## Equus caballus Ig mu chain C region (IGHM)

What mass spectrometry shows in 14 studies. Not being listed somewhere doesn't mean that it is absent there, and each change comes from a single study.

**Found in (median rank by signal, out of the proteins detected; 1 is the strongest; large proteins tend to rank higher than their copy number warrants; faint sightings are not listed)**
- endometrium [rank 8 of 2000 (1 study)]
- peritoneal fluid [rank 3 of 100 (1 study)]
- left atrium [rank 19 of 3100 (3 studies, 13 to 360)]
- blood plasma [rank 12 of 91 (1 study)]
- synovial fluid [rank 26 of 420 (2 studies, 26 to 27)]
- dental pulp [rank 60 of 880 (1 study)]
- deep digital flexor tendon [rank 150 of 3900 (1 study)]
- common digital extensor tendon [rank 200 of 3800 (1 study)]
- right atrium [rank 200 of 3900 (2 studies, 11 to 390)]
- superficial digital flexor tendon [rank 240 of 4600 (1 study)]
- left ventricle [rank 250 of 3600 (2 studies, 33 to 460)]
- uterine fluid [rank 92 of 360 (1 study)]
- blood serum [rank 55 of 110 (1 study)]
- right ventricle [rank 400 of 4600 (1 study)]
- articular cartilage [rank 400 of 3000 (1 study)]
- seminal plasma [rank 240 of 550 (1 study)]

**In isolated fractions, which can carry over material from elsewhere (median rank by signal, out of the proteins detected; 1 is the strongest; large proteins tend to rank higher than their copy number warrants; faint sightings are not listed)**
- blood plasma, depleted of abundant proteins [rank 17 of 930 (1 study)]
- synovial fluid, depleted of abundant proteins [rank 22 of 280 (1 study)]

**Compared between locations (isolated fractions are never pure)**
- deep digital flexor tendon vs common digital extensor tendon [Equus caballus]: 1.6× higher (n=19)